## Serum small molecules of male Swiss Webster mice mono-colonized with Citrobacter portucalensis

Germ-free adult male Swiss Webster mice were colonized by gavage with a single gut bacterium, Citrobacter portucalensis, a facultatively anaerobic member of the Enterobacteriaceae, and sampled nine days later. Serum metabolites were identified by matching retention time and accurate mass to an in-house library of authentic standards using reversed-phase chromatography in positive ion mode.

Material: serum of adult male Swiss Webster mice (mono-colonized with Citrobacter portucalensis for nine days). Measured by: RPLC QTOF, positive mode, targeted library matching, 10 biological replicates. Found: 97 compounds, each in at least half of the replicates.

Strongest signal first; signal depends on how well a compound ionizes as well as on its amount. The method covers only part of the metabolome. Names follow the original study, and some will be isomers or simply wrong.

- Leucine or Norleucine
- Phenylalanine
- Tryptophan
- Choline
- Allo-isoleucine or Isoleucine
- 5-Aminopentanoic acid or Valine
- Tyrosine
- Methionine
- Acetylcarnitine
- Azelaic acid
- Creatine
- Proline
- Betaine
- Carnitine
- CAR 3:0
- Suberic acid
- 4-Hydroxyproline or 5-Aminolevulinic acid
- Glutamine
- Deoxycarnitine
- 1,6-Anhydroglucose
- Glycerophosphocholine
- Taurine
- Homovanillic acid
- Arginine
- Trigonelline
- Sphinganine
- Alanine or Beta-Alanine or Sarcosine
- Lysine
- Pipecolic acid
- Pyroglutamic acid
- Citrulline
- 5-Hydroxymethyl-2-furancarboxylic acid
- Adipic acid
- Phenylacetic acid
- Serotonin
- Hexose phosphate
- 2-Aminoethylphosphonic acid
- Creatinine
- Isovalerylglycine
- 3-Hydroxypropionic acid
- 2,6-Dimethoxybenzoic acid
- Ornithine
- N-Acetylleucine
- 4-Guanidinobutanoic acid
- Allantoin
- N-Acetylphenylalanine
- 4-Methylcatechol
- Homocysteine
- Hexanoylglycine
- Spermidine
- 3-Methylhistamine
- Sebacic acid
- N6,N6,N6-Trimethyllysine
- Urocanic acid
- Cytosine
- 1-Aminocyclopropane-1-carboxylic acid
- N-Acetyltryptophan
- Corticosterone or Reichstein's substance S
- Citric acid
- 3-Methylcatechol
- Indolelactic acid
- CAR 12:0
- Hydroquinone
- N-Acetyllysine
- Cytidine
- Serine
- CAR 10:0
- Putrescine
- Pantothenic acid
- Selenomethionine
- Homocitrulline
- 5-Hydroxyindoleacetic acid
- Histidine
- 1,5,6,7-Tetrahydro-4H-indol-4-one
- Trimethylamine N-oxide
- Elaidic acid or Oleic acid or Petroselinic acid
- Phosphocholine
- S-Adenosylhomocysteine
- 5-Hydroxytryptophan
- 3,5-Dimethoxyphenol
- N-Acetylglutamine
- Kynurenic acid
- gamma-Caprolactone
- N-Acetyltyrosine
- Catechol
- Caffeic acid
- Methyladipic acid or Pimelic acid
- Rhamnose or Fucose
- Xanthosine
- Disaccharide
- N-Acetylglutamic acid
- CAR 8:0
- N-Acetylneuraminic acid
- Ophthalmic acid
- 4-Hydroxyphenylglycine
- Thyroxine
- 4-Pyridoxic acid

Branched-chain and aromatic amino acids dominate, with leucine (or norleucine), phenylalanine, tryptophan and isoleucine near the top, together with choline and carnitines. The 10 replicates exceed the 3–8 mice used per group, so some are repeat measurements from the same animals.